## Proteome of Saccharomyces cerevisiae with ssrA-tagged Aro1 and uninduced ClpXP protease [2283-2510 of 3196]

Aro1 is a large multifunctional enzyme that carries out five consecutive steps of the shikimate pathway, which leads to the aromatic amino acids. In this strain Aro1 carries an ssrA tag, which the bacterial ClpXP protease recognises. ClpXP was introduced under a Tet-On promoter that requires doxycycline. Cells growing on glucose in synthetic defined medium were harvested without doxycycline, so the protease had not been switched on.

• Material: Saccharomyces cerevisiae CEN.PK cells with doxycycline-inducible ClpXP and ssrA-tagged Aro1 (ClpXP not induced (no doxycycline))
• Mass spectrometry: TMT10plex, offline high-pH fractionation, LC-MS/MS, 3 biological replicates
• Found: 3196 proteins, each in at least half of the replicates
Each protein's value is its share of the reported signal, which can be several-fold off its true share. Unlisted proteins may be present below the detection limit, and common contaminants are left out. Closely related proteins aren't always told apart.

| gene | protein | share (ppm) | detected in |
| --- | --- | --- | --- |
| PEP12 | Syntaxin PEP12 | 53 | 3/3 |
| BRF1 | Transcription factor IIIB 70 kDa subunit | 53 | 2/3 |
| EXG1 | Glucan 1,3-beta-glucosidase I/II | 53 | 3/3 |
| TRX3 | Thioredoxin-3, mitochondrial | 53 | 3/3 |
| SSL1 | General transcription and DNA repair factor IIH subunit SSL1 | 53 | 3/3 |
| MSW1 | Tryptophan--tRNA ligase, mitochondrial | 53 | 3/3 |
| TTI1 | TEL2-interacting protein 1 | 53 | 3/3 |
| DLD2 | D-2-hydroxyglutarate--pyruvate transhydrogenase DLD2 | 53 | 3/3 |
| HIR3 | Histone transcription regulator 3 | 53 | 3/3 |
| MOB1 | DBF2 kinase activator protein MOB1 | 53 | 3/3 |
| TCM62 | Mitochondrial chaperone TCM62 | 53 | 3/3 |
| APM4 | AP-2 complex subunit mu | 53 | 3/3 |
| RKM2 | Ribosomal lysine N-methyltransferase 2 | 53 | 3/3 |
| YBR242W | 5'-deoxynucleotidase YBR242W | 53 | 3/3 |
| SEC20 | Protein transport protein SEC20 | 52 | 3/3 |
| IQG1 | Ras GTPase-activating-like protein IQG1 | 52 | 3/3 |
| SIS2 | Phosphopantothenoylcysteine decarboxylase subunit SIS2 | 52 | 3/3 |
| VAR1 | Small ribosomal subunit protein uS3m | 52 | 3/3 |
| YPK3 | Serine/threonine-protein kinase YPK3 | 52 | 3/3 |
| MSC1 | Meiotic sister chromatid recombination protein 1 | 52 | 2/3 |
| SPC97 | Spindle pole body component SPC97 | 52 | 3/3 |
| PTK2 | Serine/threonine-protein kinase PTK2/STK2 | 52 | 2/3 |
| HEL2 | E3 ubiquitin-protein ligase HEL2 | 52 | 3/3 |
| RAD30 | DNA polymerase eta | 52 | 3/3 |
| PRR1 | Serine/threonine-protein kinase PRR1 | 52 | 2/3 |
| DMA2 | E3 ubiquitin-protein ligase DMA2 | 52 | 3/3 |
| ALG12 | Dol-P-Man:Man(7)GlcNAc(2)-PP-Dol alpha-1,6-mannosyltransferase | 52 | 3/3 |
| CDC45 | Cell division control protein 45 | 52 | 3/3 |
| LST8 | Target of rapamycin complex subunit LST8 | 52 | 3/3 |
| MPA43 | Protein MPA43 | 52 | 3/3 |
| SQS1 | Protein SQS1 | 52 | 3/3 |
| MEX67 | mRNA export factor MEX67 | 52 | 3/3 |
| FRQ1 | Calcium-binding protein NCS-1 | 52 | 3/3 |
| YMR265C | Uncharacterized protein YMR265C | 52 | 3/3 |
| BAS1 | Myb-like DNA-binding protein BAS1 | 52 | 3/3 |
| SSA1 | Heat shock protein SSA1 | 52 | 3/3 |
| MNN11 | Probable alpha-1,6-mannosyltransferase MNN11 | 52 | 3/3 |
| PCF11 | Protein PCF11 | 52 | 3/3 |
| RPL15B | Large ribosomal subunit protein eL15B | 51 | 3/3 |
| BRR1 | Pre-mRNA-splicing factor BRR1 | 51 | 3/3 |
| AIM19 | Altered inheritance of mitochondria protein 19, mitochondrial | 51 | 3/3 |
| SAC3 | Nuclear mRNA export protein SAC3 | 51 | 3/3 |
| AIM14 | Probable metalloreductase AIM14 | 51 | 3/3 |
| KAP122 | Importin beta-like protein KAP122 | 51 | 3/3 |
| HMG2 | 3-hydroxy-3-methylglutaryl-coenzyme A reductase 2 | 51 | 3/3 |
| SSY5 | SPS-sensor serine protease component SSY5 | 51 | 3/3 |
| RXT2 | Transcriptional regulatory protein RXT2 | 51 | 3/3 |
| MAS1 | Mitochondrial-processing peptidase subunit beta | 51 | 3/3 |
| UBX5 | UBX domain-containing protein 5 | 51 | 3/3 |
| OSW7 | Outer spore wall protein 7 | 51 | 3/3 |
| LDB19 | Protein LDB19 | 51 | 3/3 |
| MLC1 | Myosin light chain 1 | 51 | 3/3 |
| DIE2 | Dol-P-Glc:Glc(2)Man(9)GlcNAc(2)-PP-Dol alpha-1,2-glucosyltransferase | 51 | 3/3 |
| RAD2 | DNA repair protein RAD2 | 51 | 3/3 |
| TFS1 | Carboxypeptidase Y inhibitor | 51 | 3/3 |
| YIF1 | Protein transport protein YIF1 | 50 | 3/3 |
| TIM54 | Mitochondrial import inner membrane translocase subunit TIM54 | 50 | 3/3 |
| ICP55 | Intermediate cleaving peptidase 55 | 50 | 3/3 |
| SLY41 | Uncharacterized transporter SLY41 | 50 | 2/3 |
| FHL1 | Pre-rRNA-processing protein FHL1 | 50 | 3/3 |
| HCH1 | Hsp90 co-chaperone HCH1 | 50 | 3/3 |
| PPN1 | Endopolyphosphatase | 50 | 3/3 |
| FAB1 | 1-phosphatidylinositol 3-phosphate 5-kinase FAB1 | 50 | 3/3 |
| RPB7 | DNA-directed RNA polymerase II subunit RPB7 | 50 | 3/3 |
| RPC10 | DNA-directed RNA polymerases I, II, and III subunit RPABC4 | 50 | 3/3 |
| TRS65 | Trafficking protein particle complex II-specific subunit 65 | 50 | 3/3 |
| RCO1 | Transcriptional regulatory protein RCO1 | 50 | 3/3 |
| GLG2 | Glycogenin-2 | 50 | 3/3 |
| YSP2 | Membrane-anchored lipid-binding protein YSP2 | 50 | 3/3 |
| YLR173W | Putative uncharacterized protein YLR173W | 50 | 3/3 |
| YPR147C | Lipid droplet-associated triacylglycerol lipase | 50 | 3/3 |
| TUL1 | Transmembrane E3 ubiquitin-protein ligase 1 | 50 | 3/3 |
| IML2 | Inclusion body clearance protein IML2 | 50 | 3/3 |
| RPS31 | Ubiquitin-ribosomal protein eS31 fusion protein | 50 | 3/3 |
| KOG1 | Target of rapamycin complex 1 subunit KOG1 | 50 | 3/3 |
| PBY1 | Probable tubulin--tyrosine ligase PBY1 | 50 | 3/3 |
| UAF30 | Upstream activation factor subunit UAF30 | 50 | 3/3 |
| MCP1 | Mitochondrial adapter protein MCP1 | 50 | 3/3 |
| NUP85 | Nucleoporin NUP85 | 50 | 3/3 |
| INA22 | Inner membrane assembly complex subunit 22 | 49 | 3/3 |
| REF2 | RNA end formation protein 2 | 49 | 3/3 |
| RTC1 | Restriction of telomere capping protein 1 | 49 | 3/3 |
| USA1 | U1 SNP1-associating protein 1 | 49 | 3/3 |
| FRS2 | Phenylalanine--tRNA ligase alpha subunit | 49 | 3/3 |
| HSL7 | Protein arginine N-methyltransferase HSL7 | 49 | 3/3 |
| GWT1 | GPI-anchored wall transfer protein 1 | 49 | 3/3 |
| SMC6 | Structural maintenance of chromosomes protein 6 | 49 | 3/3 |
| YTM1 | Ribosome biogenesis protein YTM1 | 49 | 3/3 |
| ARG2 | Amino-acid acetyltransferase, mitochondrial | 49 | 3/3 |
| RAI1 | Decapping nuclease RAI1 | 49 | 3/3 |
| LSB5 | LAS seventeen-binding protein 5 | 49 | 3/3 |
| NVJ1 | Nucleus-vacuole junction protein 1 | 49 | 3/3 |
| NCE102 | Non-classical export protein 2 | 49 | 3/3 |
| OCA4 | Protein OCA4 | 49 | 2/3 |
| RGD2 | Rho-GTPase-activating protein RGD2 | 49 | 3/3 |
| GCY1 | Glycerol 2-dehydrogenase (NADP(+)) | 49 | 2/3 |
| SIP3 | Membrane-anchored lipid-binding protein SIP3 | 49 | 3/3 |
| FIG4 | Polyphosphoinositide phosphatase | 49 | 3/3 |
| MGR1 | Mitochondrial inner membrane i-AAA protease supercomplex subunit MGR1 | 49 | 3/3 |
| UBC1 | Ubiquitin-conjugating enzyme E2 1 | 49 | 3/3 |
| QCR10 | Cytochrome b-c1 complex subunit 10, mitochondrial | 48 | 3/3 |
| AI1 | Putative COX1/OXI3 intron 1 protein | 48 | 2/3 |
| CKB2 | Casein kinase II subunit beta' | 48 | 3/3 |
| GRH1 | GRASP65 homolog protein 1 | 48 | 3/3 |
| RPB8 | DNA-directed RNA polymerases I, II, and III subunit RPABC3 | 48 | 3/3 |
| EMC4 | ER membrane protein complex subunit 4 | 48 | 3/3 |
| RAV1 | Regulator of V-ATPase in vacuolar membrane protein 1 | 48 | 3/3 |
| ZRG17 | Protein ZRG17 | 48 | 2/3 |
| SEC2 | Rab guanine nucleotide exchange factor SEC2 | 48 | 3/3 |
| YCK3 | Casein kinase I homolog 3 | 48 | 3/3 |
| AIM10 | Probable proline--tRNA ligase, mitochondrial | 48 | 3/3 |
| SSF1 | Ribosome biogenesis protein SSF1 | 48 | 3/3 |
| TAD1 | tRNA-specific adenosine deaminase 1 | 48 | 3/3 |
| CAC2 | Chromatin assembly factor 1 subunit B | 48 | 3/3 |
| THI6 | Thiamine biosynthetic bifunctional enzyme | 48 | 3/3 |
| ESL2 | EST/SMG-like protein 2 | 48 | 3/3 |
| PRP5 | Pre-mRNA-processing ATP-dependent RNA helicase PRP5 | 48 | 3/3 |
| RAD9 | DNA repair protein RAD9 | 48 | 3/3 |
| YFR016C | Uncharacterized protein YFR016C | 48 | 3/3 |
| RIB3 | 3,4-dihydroxy-2-butanone 4-phosphate synthase | 48 | 3/3 |
| YRO2 | Protein YRO2 | 48 | 3/3 |
| MRX9 | MIOREX complex component 9 | 48 | 3/3 |
| FUN26 | Nucleoside transporter FUN26 | 48 | 2/3 |
| UTP18 | U3 small nucleolar RNA-associated protein 18 | 48 | 3/3 |
| MSF1 | Phenylalanine--tRNA ligase, mitochondrial | 48 | 3/3 |
| IRE1 | Serine/threonine-protein kinase/endoribonuclease IRE1 | 48 | 3/3 |
| SAT4 | Serine/threonine-protein kinase HAL4/SAT4 | 47 | 3/3 |
| ACB1 | Acyl-CoA-binding protein | 47 | 3/3 |
| CTF18 | Chromosome transmission fidelity protein 18 | 47 | 3/3 |
| YCT1 | High affinity cysteine transporter | 47 | 3/3 |
| MUK1 | Protein MUK1 | 47 | 3/3 |
| UTR1 | NAD(+) kinase | 47 | 3/3 |
| TSC11 | Target of rapamycin complex 2 subunit TSC11 | 47 | 3/3 |
| KEI1 | Inositol phosphorylceramide synthase regulatory subunit KEI1 | 47 | 3/3 |
| YLR363W-A | Uncharacterized protein YLR363W-A | 47 | 3/3 |
| NCS2 | Cytoplasmic tRNA 2-thiolation protein 2 | 47 | 3/3 |
| BUD4 | Bud site selection protein 4 | 47 | 3/3 |
| YEH2 | Sterol esterase 2 | 47 | 2/3 |
| CAX4 | Dolichyldiphosphatase | 47 | 3/3 |
| RRP7 | Ribosomal RNA-processing protein 7 | 47 | 3/3 |
| COG4 | Conserved oligomeric Golgi complex subunit 4 | 47 | 2/3 |
| TFC6 | Transcription factor tau 91 kDa subunit | 47 | 3/3 |
| HRD3 | ERAD-associated E3 ubiquitin-protein ligase component HRD3 | 47 | 3/3 |
| PTC3 | Protein phosphatase 2C homolog 3 | 47 | 3/3 |
| SYG1 | Protein SYG1 | 47 | 3/3 |
| TUB1 | Tubulin alpha-1 chain | 46 | 3/3 |
| RPD3 | Histone deacetylase RPD3 | 46 | 3/3 |
| YLR257W | Uncharacterized protein YLR257W | 46 | 3/3 |
| RAD4 | DNA repair protein RAD4 | 46 | 3/3 |
| HNM1 | Choline transporter | 46 | 3/3 |
| BNA2 | Indoleamine 2,3-dioxygenase | 46 | 3/3 |
| RAD7 | DNA repair protein RAD7 | 46 | 3/3 |
| AVT7 | Vacuolar amino acid transporter 7 | 46 | 3/3 |
| PWP1 | Periodic tryptophan protein 1 | 46 | 3/3 |
| IRC5 | Uncharacterized ATP-dependent helicase IRC5 | 46 | 3/3 |
| SOL3 | 6-phosphogluconolactonase 3 | 46 | 3/3 |
| DFM1 | DER1-like family member protein 1 | 46 | 3/3 |
| AFT1 | Iron-regulated transcriptional activator AFT1 | 46 | 3/3 |
| GRX2 | Glutaredoxin-2 | 46 | 3/3 |
| PUT3 | Proline utilization trans-activator | 46 | 3/3 |
| PMT7 | Probable dolichyl-phosphate-mannose--protein mannosyltransferase 7 | 46 | 2/3 |
| SPP381 | Pre-mRNA-splicing factor SPP381 | 46 | 3/3 |
| PEX31 | Peroxisomal membrane protein PEX31 | 46 | 3/3 |
| RRP42 | Exosome complex component RRP42 | 46 | 3/3 |
| GRS2 | Glycine--tRNA ligase 2 | 45 | 3/3 |
| APQ12 | Nuclear membrane organization protein APQ12 | 45 | 3/3 |
| SNX4 | Sorting nexin-4 | 45 | 3/3 |
| YPK1 | Serine/threonine-protein kinase YPK1 | 45 | 3/3 |
| CPR2 | Peptidyl-prolyl cis-trans isomerase B | 45 | 3/3 |
| MET30 | F-box protein MET30 | 45 | 3/3 |
| YCR023C | Major facilitator superfamily domain-containing protein YCR023C | 45 | 3/3 |
| YGL159W | Uncharacterized protein YGL159W | 45 | 3/3 |
| TRF5 | Poly(A) RNA polymerase protein 1 | 45 | 3/3 |
| AIR1 | Protein AIR1 | 45 | 3/3 |
| AFG1 | Protein AFG1 | 45 | 3/3 |
| LRG1 | Rho-GTPase-activating protein LRG1 | 45 | 3/3 |
| YKL023W | Uncharacterized protein YKL023W | 45 | 3/3 |
| YBP2 | YAP1-binding protein 2 | 45 | 3/3 |
| RGP1 | Guanine nucleotide exchange factor subunit RGP1 | 45 | 3/3 |
| COT1 | Vacuolar zinc transporter COT1 | 45 | 3/3 |
| MAG2 | E3 ubiquitin-protein ligase MAG2 | 45 | 3/3 |
| UBC7 | Ubiquitin-conjugating enzyme E2 7 | 45 | 3/3 |
| COQ1 | Hexaprenyl pyrophosphate synthase, mitochondrial | 45 | 3/3 |
| PTK1 | Serine/threonine-protein kinase PTK1/STK1 | 44 | 2/3 |
| RNH70 | RNA exonuclease 1 | 44 | 3/3 |
| PRP3 | U4/U6 small nuclear ribonucleoprotein PRP3 | 44 | 3/3 |
| MON1 | Vacuolar fusion protein MON1 | 44 | 3/3 |
| RGA2 | Rho-type GTPase-activating protein 2 | 44 | 3/3 |
| SCS2 | Vesicle-associated membrane protein-associated protein SCS2 | 44 | 3/3 |
| SWI4 | Regulatory protein SWI4 | 44 | 3/3 |
| AKL1 | Serine/threonine-protein kinase AKL1 | 44 | 3/3 |
| MLH1 | DNA mismatch repair protein MLH1 | 44 | 2/3 |
| INP51 | Phosphatidylinositol 4,5-bisphosphate 5-phosphatase INP51 | 44 | 3/3 |
| KIN2 | Serine/threonine-protein kinase KIN2 | 44 | 3/3 |
| RTP1 | RNA polymerase II assembly factor RTP1 | 44 | 3/3 |
| PNC1 | Nicotinamidase | 44 | 3/3 |
| NUP100 | Nucleoporin NUP100/NSP100 | 44 | 3/3 |
| SKY1 | Serine/threonine-protein kinase SKY1 | 43 | 3/3 |
| RPL8A | Large ribosomal subunit protein eL8A | 43 | 3/3 |
| YDR222W | SVF1-like protein YDR222W | 43 | 3/3 |
| ZNG1 | Zinc-regulated GTPase metalloprotein activator 1 | 43 | 3/3 |
| YKL018C-A | Uncharacterized protein YKL018C-A | 43 | 3/3 |
| PCK1 | Phosphoenolpyruvate carboxykinase (ATP) | 43 | 2/3 |
| PSK1 | Serine/threonine-protein kinase PSK1 | 43 | 3/3 |
| SOL1 | 6-phosphogluconolactonase-like protein 1 | 43 | 3/3 |
| BZZ1 | Protein BZZ1 | 43 | 3/3 |
| SPT2 | Protein SPT2 | 43 | 3/3 |
| SAP1 | Protein SAP1 | 43 | 3/3 |
| YMR196W | Uncharacterized protein YMR196W | 43 | 3/3 |
| RAD5 | DNA repair protein RAD5 | 43 | 3/3 |
| ORT1 | Mitochondrial ornithine transporter 1 | 43 | 3/3 |
| SLM2 | Phosphatidylinositol 4,5-bisphosphate-binding protein SLM2 | 43 | 3/3 |
| TRX2 | Thioredoxin-2 | 43 | 3/3 |
| SLS1 | Sigma-like sequence protein 1, mitochondrial | 43 | 3/3 |
| PDE1 | 3',5'-cyclic-nucleotide phosphodiesterase 1 | 43 | 3/3 |
| CMR1 | DNA damage-binding protein CMR1 | 42 | 2/3 |
| SCS7 | Ceramide very long chain fatty acid hydroxylase SCS7 | 42 | 3/3 |
| BTT1 | Nascent polypeptide-associated complex subunit beta-2 | 42 | 3/3 |
| HPM1 | Histidine protein methyltransferase 1 | 42 | 3/3 |
| SEC22 | Protein transport protein SEC22 | 42 | 3/3 |
| KAP104 | Importin subunit beta-2 | 42 | 3/3 |
| HNT1 | Adenosine 5'-monophosphoramidase HNT1 | 42 | 3/3 |
| LUC7 | Protein LUC7 | 42 | 3/3 |
| IMD3 | Inosine-5'-monophosphate dehydrogenase 3 | 42 | 2/3 |
| SYF2 | Pre-mRNA-splicing factor SYF2 | 42 | 2/3 |
| POF1 | Nicotinamide mononucleotide adenylyltransferase | 42 | 2/3 |
| RFT1 | Man(5)GlcNAc(2)-PP-dolichol translocation protein RFT1 | 42 | 3/3 |
| PKR1 | V-type ATPase assembly factor PKR1 | 42 | 2/3 |